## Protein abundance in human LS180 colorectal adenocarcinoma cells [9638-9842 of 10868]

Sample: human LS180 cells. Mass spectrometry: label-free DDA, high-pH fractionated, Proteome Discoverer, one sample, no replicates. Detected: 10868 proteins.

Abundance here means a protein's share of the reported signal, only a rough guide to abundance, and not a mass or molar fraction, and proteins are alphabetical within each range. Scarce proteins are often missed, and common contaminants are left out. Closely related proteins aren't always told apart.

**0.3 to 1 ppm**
Kynurenine/alpha-aminoadipate aminotransferase, mitochondrial (AADAT); AarF domain-containing protein kinase 1 (ADCK1); Adhesion G-protein coupled receptor F1 (ADGRF1); A-kinase anchor protein 7 isoform gamma (AKAP7); ALX homeobox protein 1 (ALX1); Aminomethyltransferase, mitochondrial (AMT); Ankyrin repeat family A protein 2 (ANKRA2); Sarcoplasmic/endoplasmic reticulum calcium ATPase regulator ARLN (ARLN); Armadillo repeat-containing X-linked protein 2 (ARMCX2); Aryl hydrocarbon receptor nuclear translocator 2 (ARNT2); Ankyrin repeat and SOCS box protein 4 (ASB4); Ankyrin repeat and SOCS box protein 8 (ASB8); Ubiquitin-like-conjugating enzyme ATG10 (ATG10); Ataxin-7-like protein 2 (ATXN7L2); BMP and activin membrane-bound inhibitor homolog (BAMBI); Bcl-2-like protein 11 (BCL2L11); B-cell lymphoma 6 protein (BCL6); BTB/POZ domain-containing protein 7 (BTBD7); F-box/WD repeat-containing protein 1A (BTRC); CDK5 and ABL1 enzyme substrate 2 (CABLES2); Voltage-dependent L-type calcium channel subunit beta-2 (CACNB2); Caspase recruitment domain-containing protein 6 (CARD6); Caspase recruitment domain-containing protein 9 (CARD9); Leucine-rich repeat transmembrane protein CCDC168 (CCDC168); Platelet glycoprotein 4 (CD36); Cyclin-dependent kinase 20 (CDK20); Cyclin-dependent kinase 4 inhibitor C (CDKN2C); Cilia- and flagella-associated protein 45 (CFAP45); Connector enhancer of kinase suppressor of ras 2 (CNKSR2); Connector enhancer of kinase suppressor of ras 3 (CNKSR3).
Centrosomal P4.1-associated protein (CPAP); Cellular retinoic acid-binding protein 1 (CRABP1); CYFIP-related Rac1 interactor A (CYRIA); DDB1- and CUL4-associated factor 8-like protein 2 (DCAF8L2); DCN1-like protein 2 (DCUN1D2); Neuronal migration protein doublecortin (DCX); Probable ATP-dependent RNA helicase DDX43 (DDX43); Disco-interacting protein 2 homolog C (DIP2C); DnaJ homolog subfamily C member 18 (DNAJC18); DnaJ homolog subfamily C member 22 (DNAJC22); Diphthamide biosynthesis protein 3 (DPH3); Dual specificity tyrosine-phosphorylation-regulated kinase 3 (DYRK3); Transcription factor E2F7 (E2F7); Endosome/lysosome-associated apoptosis and autophagy regulator family member 2 (ELAPOR2); Echinoderm microtubule-associated protein-like 6 (EML6); Endonuclease V (ENDOV); Ephrin type-A receptor 7 (EPHA7); ERO1-like protein beta (ERO1B); Histone-lysine N-methyltransferase EZH1 (EZH1); Protein FAM184A (FAM184A); Protein FAM222B (FAM222B); Fibroblast growth factor 2 (FGF2); FH2 domain-containing protein 1 (FHDC1); Forkhead box protein O4 (FOXO4); FSD1-like protein (FSD1L); GDP-fucose protein O-fucosyltransferase 3 (FUT10); Golgi-associated kinase 1B (GASK1B); Glutathione S-transferase A4 (GSTA4); Guanylate cyclase soluble subunit alpha-1 (GUCY1A1); Glycogenin-2 (GYG2).
Transcription factor HIVEP2 (HIVEP2); Homeobox protein Hox-A9 (HOXA9); Homeobox protein Hox-B9 (HOXB9); Serine protease hepsin (HPN); Lysine-specific demethylase hairless (HR); Protein turtle homolog A (IGSF9); Interleukin-17 receptor B (IL17RB); Interleukin-4 receptor subunit alpha (IL4R); Inhibin beta E chain (INHBE); Interferon regulatory factor 9 (IRF9); Junctional cadherin 5-associated protein (JCAD); Josephin-1 (JOSD1); Calcium-activated potassium channel subunit alpha-1 (KCNMA1); BTB/POZ domain-containing protein KCTD1 (KCTD1); Krueppel-like factor 10 (KLF10); Lebercilin (LCA5); Low-density lipoprotein receptor class A domain-containing protein 3 (LDLRAD3); Lipase maturation factor 1 (LMF1); Leucine-rich repeat-containing protein 15 (LRRC15); Leucine-rich repeat-containing protein 28 (LRRC28); Leucine-rich repeat-containing protein 3 (LRRC3); Lymphocyte antigen 6D (LY6D); LYR motif-containing protein 1 (LYRM1); Mannosyl-oligosaccharide 1,2-alpha-mannosidase IC (MAN1C1); E3 ubiquitin-protein ligase MARCHF8 (MARCHF8); Mucolipin-3 (MCOLN3); Mapk-regulated corepressor-interacting protein 1 (MCRIP1); Homeobox protein Meis1 (MEIS1); MHC class I polypeptide-related sequence B (MICB); Midnolin (MIDN).
Probable ubiquitin carboxyl-terminal hydrolase MINDY-4 (MINDY4); Myeloid leukemia factor 1 (MLF1); Myb/SANT-like DNA-binding domain-containing protein 3 (MSANTD3); Protein MTSS 1 (MTSS1); N-alpha-acetyltransferase 11 (NAA11); Neuronal PAS domain-containing protein 2 (NPAS2); NMDA receptor synaptonuclear signaling and neuronal migration factor (NSMF); Out at first protein homolog (OAF); PACRG-like protein (PACRGL); Protein mono-ADP-ribosyltransferase PARP3 (PARP3); Pre-B-cell leukemia transcription factor 3 (PBX3); Inactive phospholipase C-like protein 1 (PLCL1); Serine/threonine-protein kinase PLK4 (PLK4); Phospholipid scramblase 4 (PLSCR4); Paraneoplastic antigen Ma3 (PNMA3); DNA polymerase epsilon subunit 4 (POLE4); POTE ankyrin domain family member F (POTEF); Protein phosphatase 1E (PPM1E); Serine/threonine-protein phosphatase 2A regulatory subunit B'' subunit beta (PPP2R3B); PR domain zinc finger protein 8 (PRDM8); Protein arginine N-methyltransferase 2 (PRMT2); Ras-related protein Rab-36 (RAB36); Rap guanine nucleotide exchange factor 5 (RAPGEF5); RNA-binding protein 20 (RBM20); RNA-binding motif, single-stranded-interacting protein 3 (RBMS3); RNA-binding protein with multiple splicing 2 (RBPMS2); Tumor necrosis factor receptor superfamily member 19L (RELT); Required for excision 1-B domain-containing protein (REX1BD); Beta-1,3-N-acetylglucosaminyltransferase radical fringe (RFNG); Regulator of G-protein signaling 7 (RGS7).
N-acetylaspartylglutamate synthase A (RIMKLA); Ras and Rab interactor-like protein (RINL); Roundabout homolog 2 (ROBO2); Ras-related GTP-binding protein B (RRAGB); Protein Bop (RTL10); SEC14-like protein 4 (SEC14L4); Semaphorin-6B (SEMA6B); Sphingosine-1-phosphate phosphatase 2 (SGPP2); E3 ubiquitin-protein ligase SH3RF3 (SH3RF3); Sodium/bile acid cotransporter 7 (SLC10A7); Solute carrier family 22 member 23 (SLC22A23); Organic cation/carnitine transporter 2 (SLC22A5); Mitochondrial glutamate carrier 2 (SLC25A18); Mitochondrial S-adenosylmethionine carrier protein (SLC25A26); Kidney mitochondrial carrier protein 1 (SLC25A30); Mitoferrin-1 (SLC25A37); Mitochondrial coenzyme A transporter SLC25A42 (SLC25A42); Sodium-independent sulfate anion transporter (SLC26A11); UDP-galactose translocator (SLC35A2); Solute carrier family 52, riboflavin transporter, member 3 (SLC52A3); Y+L amino acid transporter 1 (SLC7A7); SMC5-SMC6 complex localization factor protein 1 (SLF1); Schlafen family member 13 (SLFN13); Syntaphilin (SNPH); Transcription factor SOX-4 (SOX4); Spindlin-3 (SPIN3); Sphingosine-1-phosphate transporter SPNS2 (SPNS2); Sprouty-related, EVH1 domain-containing protein 2 (SPRED2); SPRY domain-containing SOCS box protein 3 (SPSB3); Stonin-2 (STON2).
Sushi domain-containing protein 1 (SUSD1); Synaptotagmin-1 (SYT1); TBC1 domain family member 9 (TBC1D9); Transforming growth factor beta regulator 1 (TBRG1); T-box transcription factor TBX2 (TBX2); TRPM8 channel-associated factor 2 (TCAF2); Transcription elongation factor A protein-like 8 (TCEAL8); Teneurin-2 (TENM2); Transforming growth factor beta-2 proprotein (TGFB2); Transforming growth factor beta receptor type 3 (TGFBR3); Transducin-like enhancer protein 2 (TLE2); E3 ubiquitin-protein ligase TM129 (TMEM129); Transmembrane protein 45A (TMEM45A); Tumor necrosis factor receptor superfamily member 14 (TNFRSF14); Tumor necrosis factor receptor superfamily member 6B (TNFRSF6B); Protein Tob1 (TOB1); Protein Tob2 (TOB2); Translocating chain-associated membrane protein 2 (TRAM2); E3 ubiquitin-protein ligase TRIM63 (TRIM63); TSC22 domain family protein 3 (TSC22D3); Tetratricopeptide repeat protein 22 (TTC22); Tubulin polyglutamylase TTLL7 (TTLL7); Tubby protein homolog (TUB); UBA-like domain-containing protein 1 (UBALD1); Putative E3 ubiquitin-protein ligase UNKL (UNKL); U6 snRNA phosphodiesterase 1 (USB1); Ubiquitin carboxyl-terminal hydrolase 20 (USP20); Ventricular zone-expressed PH domain-containing protein homolog 1 (VEPH1); Vimentin-type intermediate filament-associated coiled-coil protein (VMAC); Whirlin (WHRN).
Serine/threonine-protein kinase WNK3 (WNK3); Xanthine dehydrogenase/oxidase (XDH); DNA repair protein XRCC2 (XRCC2); Zinc finger and BTB domain-containing protein 25 (ZBTB25); Zinc finger and BTB domain-containing protein 8A (ZBTB8A); Zinc finger CCHC domain-containing protein 10 (ZCCHC10); Zinc finger protein 3 homolog (ZFP3); Zinc finger protein 82 homolog (ZFP82); Zinc finger protein 197 (ZNF197); Neurotrophin receptor-interacting factor homolog (ZNF274); Zinc finger protein 283 (ZNF283); Zinc finger protein 469 (ZNF469); Zinc finger protein 597 (ZNF597); Zinc finger protein 611 (ZNF611); Zinc finger protein 675 (ZNF675); Zinc finger protein 69 (ZNF69); Zinc finger protein 708 (ZNF708); Zinc finger protein 764 (ZNF764); Zinc finger protein 765 (ZNF765); Zinc finger protein 766 (ZNF766); Zinc finger protein 91 (ZNF91); Ubiquitin thioesterase ZRANB1 (ZRANB1); U2 small nuclear ribonucleoprotein auxiliary factor 35 kDa subunit-related protein 2 (ZRSR2); Zinc finger and SCAN domain-containing protein 20 (ZSCAN20); Zinc finger SWIM domain-containing protein 5 (ZSWIM5).